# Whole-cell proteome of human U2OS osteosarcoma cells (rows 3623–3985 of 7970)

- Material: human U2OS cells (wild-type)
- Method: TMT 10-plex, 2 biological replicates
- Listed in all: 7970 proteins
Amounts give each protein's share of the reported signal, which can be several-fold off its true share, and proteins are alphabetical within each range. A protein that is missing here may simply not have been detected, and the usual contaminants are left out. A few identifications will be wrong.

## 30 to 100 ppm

| gene | name |
| --- | --- |
| ABCC5 | ATP-binding cassette sub-family C member 5 |
| ACADL | Long-chain specific acyl-CoA dehydrogenase, mitochondrial |
| ACTR1B | Beta-centractin |
| ACTR6 | Actin-related protein 6 |
| ADA | Adenosine deaminase |
| ADNP2 | Activity-dependent neuroprotector homeobox protein 2 |
| AK1 | Adenylate kinase isoenzyme 1 |
| ALAS1 | 5-aminolevulinate synthase, non-specific, mitochondrial |
| ALDOC | Fructose-bisphosphate aldolase C |
| AMDHD2 | N-acetylglucosamine-6-phosphate deacetylase |
| AMOT | Angiomotin |
| AMPH | Amphiphysin |
| ANO10 | Anoctamin-10 |
| AP2S1 | AP-2 complex subunit sigma |
| APLP2 | Amyloid beta precursor like protein 2 |
| APTX | Aprataxin |
| ARAP1 | Arf-GAP with Rho-GAP domain, ANK repeat and PH domain-containing protein 1 |
| ARF6 | ADP-ribosylation factor 6 |
| ARFGAP3 | ADP-ribosylation factor GTPase-activating protein 3 |
| ARFIP1 | Arfaptin-1 |
| ARHGAP5 | Rho GTPase-activating protein 5 |
| ARHGEF18 | Rho guanine nucleotide exchange factor 18 |
| ARL2 | ADP-ribosylation factor-like protein 2 |
| ARMC8 | Armadillo repeat-containing protein 8 |
| ARPC5L | Actin-related protein 2/3 complex subunit 5-like protein |
| ARRB2 | Beta-arrestin-2 |
| ARVCF | Splicing regulator ARVCF |
| ASXL2 | Putative Polycomb group protein ASXL2 |
| ATAD1 | Outer mitochondrial transmembrane helix translocase |
| ATP11C | Phospholipid-transporting ATPase IG |
| ATP13A1 | Endoplasmic reticulum transmembrane helix translocase |
| ATP6V1D | V-type proton ATPase subunit D |
| ATPAF2 | ATP synthase mitochondrial F1 complex assembly factor 2 |
| AUP1 | Lipid droplet-regulating VLDL assembly factor AUP1 |
| B3GLCT | Beta-1,3-glucosyltransferase |
| BABAM1 | BRISC and BRCA1-A complex member 1 |
| BAX | Apoptosis regulator BAX |
| BCKDHB | 2-oxoisovalerate dehydrogenase subunit beta, mitochondrial |
| BID | BH3-interacting domain death agonist |
| C1GALT1 | Glycoprotein-N-acetylgalactosamine 3-beta-galactosyltransferase 1 |
| CARS2 | Probable cysteine--tRNA ligase, mitochondrial |
| CASP4 | Caspase-4 |
| CASP8 | Caspase-8 |
| CC2D1A | Coiled-coil and C2 domain-containing protein 1A |
| CCDC186 | Coiled-coil domain-containing protein 186 |
| CCDC43 | Coiled-coil domain-containing protein 43 |
| CCDC50 | Coiled-coil domain-containing protein 50 |
| CCN1 | CCN family member 1 |
| CCNB2 | G2/mitotic-specific cyclin-B2 |
| CCNT1 | Cyclin-T1 |
| CD40 | Tumor necrosis factor receptor superfamily member 5 |
| CDC42BPA | Serine/threonine-protein kinase MRCK alpha |
| CDCA5 | Sororin |
| CDK4 | Cyclin-dependent kinase 4 |
| CDKAL1 | Threonylcarbamoyladenosine tRNA methylthiotransferase |
| CENPL | Centromere protein L |
| CENPN | Centromere protein N |
| CEP152 | Centrosomal protein of 152 kDa |
| CFDP1 | Craniofacial development protein 1 |
| CHD8 | Chromodomain-helicase-DNA-binding protein 8 |
| CHMP1A | Charged multivesicular body protein 1a |
| CIAO2B | Cytosolic iron-sulfur assembly component 2B |
| CKS1B | Cyclin-dependent kinases regulatory subunit 1 |
| CLPTM1L | Lipid scramblase CLPTM1L |
| CNOT3 | CCR4-NOT transcription complex subunit 3 |
| COMMD10 | COMM domain-containing protein 10 |
| COPS7B | COP9 signalosome complex subunit 7b |
| CRLF3 | Cytokine receptor-like factor 3 |
| CSNK1E | Casein kinase I isoform epsilon |
| CSNK1G3 | Casein kinase I isoform gamma-3 |
| CWF19L2 | CWF19-like protein 2 |
| CYP20A1 | Cytochrome P450 20A1 |
| CZIB | CXXC motif containing zinc binding protein |
| DCAF8 | DDB1- and CUL4-associated factor 8 |
| DCBLD2 | Discoidin, CUB and LCCL domain-containing protein 2 |
| DDA1 | DET1- and DDB1-associated protein 1 |
| DENND4A | C-myc promoter-binding protein |
| DERL1 | Derlin-1 |
| DHCR24 | Delta(24)-sterol reductase |
| DHRS7B | Dehydrogenase/reductase SDR family member 7B |
| DHX34 | Probable ATP-dependent RNA helicase DHX34 |
| DHX40 | Probable ATP-dependent RNA helicase DHX40 |
| DICER1 | Endoribonuclease Dicer |
| DNAJB14 | DnaJ homolog subfamily B member 14 |
| DNAJB5 | DnaJ homolog subfamily B member 5 |
| DNAJC17 | DnaJ homolog subfamily C member 17 |
| DOT1L | Histone-lysine N-methyltransferase, H3 lysine-79 specific |
| DUSP12 | Dual specificity protein phosphatase 12 |
| DUSP3 | Dual specificity protein phosphatase 3 |
| EDRF1 | Erythroid differentiation-related factor 1 |
| EGFR | Epidermal growth factor receptor |
| EIF4G3 | Eukaryotic translation initiation factor 4 gamma 3 |
| ELL | RNA polymerase II elongation factor ELL |
| ENC1 | Ectoderm-neural cortex protein 1 |
| EPHB2 | Ephrin type-B receptor 2 |
| EPHB4 | Ephrin type-B receptor 4 |
| ERCC3 | General transcription and DNA repair factor IIH helicase/translocase subunit XPB |
| FASTKD1 | FAST kinase domain-containing protein 1, mitochondrial |
| FBXO3 | F-box only protein 3 |
| FHIP2A | FHF complex subunit HOOK interacting protein 2A |
| FIGNL1 | Fidgetin-like protein 1 |
| FITM2 | Acyl-coenzyme A diphosphatase FITM2 |
| FKBP9 | Peptidyl-prolyl cis-trans isomerase FKBP9 |
| FNBP1 | Formin-binding protein 1 |
| FNBP1L | Formin-binding protein 1-like |
| FNTA | Protein farnesyltransferase/geranylgeranyltransferase type-1 subunit alpha |
| FOSL2 | Fos-related antigen 2 |
| FOXRED1 | FAD-dependent oxidoreductase domain-containing protein 1 |
| GARRE1 | Granule associated Rac and RHOG effector protein 1 |
| GDAP2 | Ganglioside-induced differentiation-associated protein 2 |
| GLRX | Glutaredoxin-1 |
| GM2A | Ganglioside GM2 activator |
| GNB4 | Guanine nucleotide-binding protein subunit beta-4 |
| GOSR1 | Golgi SNAP receptor complex member 1 |
| GPAA1 | GPI-anchor transamidase component GPAA1 |
| GPN1 | GPN-loop GTPase 1 |
| GRK2 | Beta-adrenergic receptor kinase 1 |
| GSDMD | Gasdermin-D |
| GSTM3 | Glutathione S-transferase Mu 3 |
| HAUS4 | HAUS augmin-like complex subunit 4 |
| HAUS6 | HAUS augmin-like complex subunit 6 |
| HAX1 | HCLS1-associated protein X-1 |
| HEBP2 | Heme-binding protein 2 |
| HERC1 | Probable E3 ubiquitin-protein ligase HERC1 |
| HIF1AN | Hypoxia-inducible factor 1-alpha inhibitor |
| HLA-C | HLA class I histocompatibility antigen, C alpha chain |
| HOMER2 | Homer protein homolog 2 |
| HPF1 | Histone PARylation factor 1 |
| HUS1 | Checkpoint protein HUS1 |
| IFT25 | Intraflagellar transport protein 25 homolog |
| ILDR2 | Immunoglobulin-like domain-containing receptor 2 |
| ITGB6 | Integrin beta-6 |
| JAK1 | Tyrosine-protein kinase JAK1 |
| JUNB | Transcription factor JunB |
| KANSL1 | KAT8 regulatory NSL complex subunit 1 |
| KANSL3 | KAT8 regulatory NSL complex subunit 3 |
| KGD4 | Alpha-ketoglutarate dehydrogenase component 4 |
| KIAA2013 | Uncharacterized protein KIAA2013 |
| KIF7 | Kinesin-like protein KIF7 |
| KIFAP3 | Kinesin-associated protein 3 |
| KMT2B | Histone-lysine N-methyltransferase 2B |
| KNSTRN | Small kinetochore-associated protein |
| LAMTOR5 | Ragulator complex protein LAMTOR5 |
| LGALS8 | Galectin-8 |
| LLGL1 | Lethal(2) giant larvae protein homolog 1 |
| LNPK | Endoplasmic reticulum junction formation protein lunapark |
| LOXL4 | Lysyl oxidase homolog 4 |
| LRRFIP2 | Leucine-rich repeat flightless-interacting protein 2 |
| LRSAM1 | E3 ubiquitin-protein ligase LRSAM1 |
| LSM14B | Protein LSM14 homolog B |
| LSM5 | U6 snRNA-associated Sm-like protein LSm5 |
| LSM6 | U6 snRNA-associated Sm-like protein LSm6 |
| LSR | Lipolysis-stimulated lipoprotein receptor |
| LTBP1 | Latent-transforming growth factor beta-binding protein 1 |
| LTBP4 | Latent-transforming growth factor beta-binding protein 4 |
| MAGED1 | Melanoma-associated antigen D1 |
| MAGI1 | Membrane-associated guanylate kinase, WW and PDZ domain-containing protein 1 |
| MAGT1 | Dolichyl-diphosphooligosaccharide--protein glycosyltransferase subunit MAGT1 |
| MALSU1 | Mitochondrial assembly of ribosomal large subunit protein 1 |
| MALT1 | Mucosa-associated lymphoid tissue lymphoma translocation protein 1 |
| MAN1A2 | Mannosyl-oligosaccharide 1,2-alpha-mannosidase IB |
| MAP3K7 | Mitogen-activated protein kinase kinase kinase 7 |
| MAPK8 | Mitogen-activated protein kinase 8 |
| MARCHF5 | E3 ubiquitin-protein ligase MARCHF5 |
| MARK2 | Serine/threonine-protein kinase MARK2 |
| MAU2 | MAU2 chromatid cohesion factor homolog |
| MAVS | Mitochondrial antiviral-signaling protein |
| MAX | Protein max |
| MBOAT7 | Membrane-bound acylglycerophosphatidylinositol O-acyltransferase MBOAT7 |
| MED16 | Mediator of RNA polymerase II transcription subunit 16 |
| MED19 | Mediator of RNA polymerase II transcription subunit 19 |
| MED20 | Mediator of RNA polymerase II transcription subunit 20 |
| MED28 | Mediator of RNA polymerase II transcription subunit 28 |
| MED4 | Mediator of RNA polymerase II transcription subunit 4 |
| MET | Hepatocyte growth factor receptor |
| METTL2B | tRNA N(3)-cytidine methyltransferase METTL2B |
| METTL3 | N(6)-adenosine-methyltransferase catalytic subunit METTL3 |
| MFGE8 | Lactadherin |
| MGRN1 | E3 ubiquitin-protein ligase MGRN1 |
| MICU2 | Calcium uptake protein 2, mitochondrial |
| MIS18BP1 | Mis18-binding protein 1 |
| MMTAG2 | Multiple myeloma tumor-associated protein 2 |
| MOCS2 | Molybdopterin synthase catalytic subunit |
| MPP2 | MAGUK p55 subfamily member 2 |
| MRFAP1 | MORF4 family-associated protein 1 |
| MRPL20 | Large ribosomal subunit protein bL20m |
| MRPL48 | Large ribosomal subunit protein mL48 |
| MRPS12 | Small ribosomal subunit protein uS12m |
| MRPS15 | Small ribosomal subunit protein uS15m |
| MRPS17 | Small ribosomal subunit protein uS17m |
| MTCL1 | Microtubule cross-linking factor 1 |
| MTMR6 | Phosphatidylinositol-3,5-bisphosphate 3-phosphatase MTMR6 |
| MVD | Diphosphomevalonate decarboxylase |
| NACC1 | Nucleus accumbens-associated protein 1 |
| NCDN | Neurochondrin |
| NCOA2 | Nuclear receptor coactivator 2 |
| NDE1 | Nuclear distribution protein nudE homolog 1 |
| NDRG2 | Protein NDRG2 |
| NDUFA3 | NADH dehydrogenase [ubiquinone] 1 alpha subcomplex subunit 3 |
| NDUFA7 | NADH dehydrogenase [ubiquinone] 1 alpha subcomplex subunit 7 |
| NDUFB11 | NADH dehydrogenase [ubiquinone] 1 beta subcomplex subunit 11, mitochondrial |
| NECAP1 | Adaptin ear-binding coat-associated protein 1 |
| NEU1 | Sialidase-1 |
| NFATC2IP | NFATC2-interacting protein |
| NFS1 | Cysteine desulfurase |
| NFX1 | Transcriptional repressor NF-X1 |
| NHSL3 | NHS-like protein 3 |
| NOL7 | U3 small nucleolar RNA-associated protein NOL7 |
| NRP1 | Neuropilin-1 |
| NSUN4 | 5-cytosine rRNA methyltransferase NSUN4 |
| NT5C | 5'(3')-deoxyribonucleotidase, cytosolic type |
| NUDCD2 | NudC domain-containing protein 2 |
| NUDT16L1 | Tudor-interacting repair regulator protein |
| NUMBL | Numb-like protein |
| OGDHL | 2-oxoglutarate dehydrogenase-like, mitochondrial |
| ORC6 | Origin recognition complex subunit 6 |
| OSTF1 | Osteoclast-stimulating factor 1 |
| PARS2 | Probable proline--tRNA ligase, mitochondrial |
| PAWR | PRKC apoptosis WT1 regulator protein |
| PBX2 | Pre-B-cell leukemia transcription factor 2 |
| PCIF1 | mRNA (2'-O-methyladenosine-N(6)-)-methyltransferase |
| PDCD2 | Programmed cell death protein 2 |
| PDCD2L | Programmed cell death protein 2-like |
| PDGFRB | Platelet-derived growth factor receptor beta |
| PDPK1/PDPK2P | 3-phosphoinositide-dependent protein kinase 1 |
| PDZD8 | PDZ domain-containing protein 8 |
| PEX5 | Peroxisomal targeting signal 1 receptor |
| PHC1 | Polyhomeotic-like protein 1 |
| PHF23 | PHD finger protein 23 |
| PIEZO1 | Piezo-type mechanosensitive ion channel component 1 |
| PIP4K2C | Phosphatidylinositol 5-phosphate 4-kinase type-2 gamma |
| PLA2G15 | Lysosomal phospholipase A and acyltransferase |
| PNPO | Pyridoxine-5'-phosphate oxidase |
| POLE3 | DNA polymerase epsilon subunit 3 |
| POLR1D | DNA-directed RNA polymerases I and III subunit RPAC2 |
| POLR3B | DNA-directed RNA polymerase III subunit RPC2 |
| POLR3C | DNA-directed RNA polymerase III subunit RPC3 |
| PPAN | Suppressor of SWI4 1 homolog |
| PPCS | Phosphopantothenate--cysteine ligase |
| PPM1B | Protein phosphatase 1B |
| PPM1F | Protein phosphatase 1F |
| PPP1R21 | Protein phosphatase 1 regulatory subunit 21 |
| PPP6R1 | Serine/threonine-protein phosphatase 6 regulatory subunit 1 |
| PRDM10 | PR domain zinc finger protein 10 |
| PRKAG1 | 5'-AMP-activated protein kinase subunit gamma-1 |
| PRMT3 | Protein arginine N-methyltransferase 3 |
| PRPF38B | Pre-mRNA-splicing factor 38B |
| PRR11 | Proline-rich protein 11 |
| PSMF1 | Proteasome inhibitor PI31 subunit |
| PSMG2 | Proteasome assembly chaperone 2 |
| PSPH | Phosphoserine phosphatase |
| PTMS | Parathymosin |
| PTPN2 | Tyrosine-protein phosphatase non-receptor type 2 |
| PTPRG | Receptor-type tyrosine-protein phosphatase gamma |
| PUM2 | Pumilio homolog 2 |
| PURB | Transcriptional regulator protein Pur-beta |
| PYM1 | Partner of Y14 and mago |
| RAB27A | Ras-related protein Rab-27A |
| RAB3B | Ras-related protein Rab-3B |
| RABGAP1L | Rab GTPase-activating protein 1-like |
| RABGGTA | Geranylgeranyl transferase type-2 subunit alpha |
| RALB | Ras-related protein Ral-B |
| RARS2 | Probable arginine--tRNA ligase, mitochondrial |
| RBFOX2/RBFOX1 | RNA binding protein fox-1 homolog 2 |
| RBL1 | Retinoblastoma-like protein 1 |
| RCOR3 | REST corepressor 3 |
| RELCH | RAB11-binding protein RELCH |
| RETSAT | All-trans-retinol 13,14-reductase |
| RINT1 | RAD50-interacting protein 1 |
| RIOK1 | Serine/threonine-protein kinase RIO1 |
| RNASEH2A | Ribonuclease H2 subunit A |
| RNF181 | E3 ubiquitin-protein ligase RNF181 |
| RNF214 | RING finger protein 214 |
| RPP25L | Ribonuclease P protein subunit p25-like protein |
| RPS19BP1 | Active regulator of SIRT1 |
| RSL24D1 | Probable ribosome biogenesis protein RLP24 |
| RUNX2 | Runt-related transcription factor 2 |
| RUSF1 | RUS family member 1 |
| RXRB | Retinoic acid receptor RXR-beta |
| S100A16 | Protein S100-A16 |
| SAP130 | Histone deacetylase complex subunit SAP130 |
| SDF2L1 | Stromal cell-derived factor 2-like protein 1 |
| SELENOM | Selenoprotein M |
| SERPINB8 | Serpin B8 |
| SETD3 | Actin-histidine N-methyltransferase |
| SETDB1 | Histone-lysine N-methyltransferase SETDB1 |
| SH3BGRL3 | SH3 domain-binding glutamic acid-rich-like protein 3 |
| SH3PXD2B | SH3 and PX domain-containing protein 2B |
| SHPRH | E3 ubiquitin-protein ligase SHPRH |
| SKA1 | SKA complex subunit 1 |
| SLC25A15 | Mitochondrial ornithine transporter 1 |
| SLC25A22 | Mitochondrial glutamate carrier 1 |
| SLC25A32 | Solute carrier family 25 member 32 |
| SLC27A1 | Long-chain fatty acid transport protein 1 |
| SLC29A1 | Equilibrative nucleoside transporter 1 |
| SMARCA2 | SWI/SNF-related matrix-associated actin-dependent regulator of chromatin subfamily A member 2 |
| SMG9 | Nonsense-mediated mRNA decay factor SMG9 |
| SNIP1 | Smad nuclear-interacting protein 1 |
| SPOUT1 | 28S rRNA (uridine-N(3))-methyltransferase |
| SRSF4 | Serine/arginine-rich splicing factor 4 |
| STAT2 | Signal transducer and activator of transcription 2 |
| STIM2 | Stromal interaction molecule 2 |
| STOM | Stomatin |
| SUDS3 | Sin3 histone deacetylase corepressor complex component SDS3 |
| SUFU | Suppressor of fused homolog |
| SV2A | Synaptic vesicle glycoprotein 2A |
| SYNGR2 | Synaptogyrin-2 |
| TAF1/TAF1L | Transcription initiation factor TFIID subunit 1 |
| TANGO6 | Transport and Golgi organization protein 6 homolog |
| TAP1 | Antigen peptide transporter 1 |
| TCF25 | Ribosome quality control complex subunit TCF25 |
| TENT4B | Terminal nucleotidyltransferase 4B |
| TEX2 | Testis-expressed protein 2 |
| THY1 | Thy-1 membrane glycoprotein |
| TIMMDC1 | Complex I assembly factor TIMMDC1, mitochondrial |
| TMA16 | Translation machinery-associated protein 16 |
| TMEM109 | Voltage-gated monoatomic cation channel TMEM109 |
| TMEM131L | Transmembrane protein 131-like |
| TMLHE | Trimethyllysine dioxygenase, mitochondrial |
| TOLLIP | Toll-interacting protein |
| TOP1MT | DNA topoisomerase I, mitochondrial |
| TOP3B | DNA topoisomerase 3-beta-1 |
| TOR1B | Torsin-1B |
| TRAPPC3 | Trafficking protein particle complex subunit 3 |
| TRIM16 | Tripartite motif-containing protein 16 |
| TRIM47 | E3 ubiquitin-protein ligase TRIM47 |
| TRIP4 | Activating signal cointegrator 1 |
| TRMT112 | Multifunctional methyltransferase subunit TRM112-like protein |
| TRUB1 | Pseudouridylate synthase TRUB1 |
| TST | Thiosulfate sulfurtransferase |
| TTC14 | Tetratricopeptide repeat protein 14 |
| TTC5 | Tetratricopeptide repeat protein 5 |
| TWSG1 | Twisted gastrulation protein homolog 1 |
| TXLNG | Gamma-taxilin |
| TXNDC17 | Thioredoxin domain-containing protein 17 |
| UBE2E2 | Ubiquitin-conjugating enzyme E2 E2 |
| UBE2H | Ubiquitin-conjugating enzyme E2 H |
| UBL4A | Ubiquitin-like protein 4A |
| UBP1 | Upstream-binding protein 1 |
| UBXN4 | UBX domain-containing protein 4 |
| UEVLD | Ubiquitin-conjugating enzyme E2 variant 3 |
| UFC1 | Ubiquitin-fold modifier-conjugating enzyme 1 |
| USP16 | Ubiquitin carboxyl-terminal hydrolase 16 |
| USP28 | Ubiquitin carboxyl-terminal hydrolase 28 |
| USP4 | Ubiquitin carboxyl-terminal hydrolase 4 |
| UTP23 | rRNA-processing protein UTP23 homolog |
| VPS37B | Vacuolar protein sorting-associated protein 37B |
| VPS41 | Vacuolar protein sorting-associated protein 41 homolog |
| VPS53 | Vacuolar protein sorting-associated protein 53 homolog |
| WASH3P/WASH2P/WASHC1/… | Putative WAS protein family homolog 3 |
| WBP2 | WW domain-binding protein 2 |
| WDR4 | tRNA (guanine-N(7)-)-methyltransferase non-catalytic subunit WDR4 |
| WDR55 | WD repeat-containing protein 55 |
| WIPF2 | WAS/WASL-interacting protein family member 2 |
| WLS | Protein wntless homolog |
| WWC2 | Protein WWC2 |
| XPO4 | Exportin-4 |
| YKT6 | Synaptobrevin homolog YKT6 |
| ZC3H8 | Zinc finger CCCH domain-containing protein 8 |
| ZDHHC5 | Palmitoyltransferase ZDHHC5 |
| ZFPL1 | Zinc finger protein-like 1 |
| ZFYVE16 | Zinc finger FYVE domain-containing protein 16 |
| ZNF217 | Zinc finger protein 217 |